# PC 19:2_18:4

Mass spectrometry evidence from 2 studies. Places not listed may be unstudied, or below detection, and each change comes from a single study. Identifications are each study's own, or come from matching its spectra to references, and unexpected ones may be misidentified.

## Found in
liver (Mus musculus) [1 study]
blood plasma (Mus musculus) [1 study]

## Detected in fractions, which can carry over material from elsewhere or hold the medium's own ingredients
skeletal muscle, mitochondria (Mus musculus) [1 study]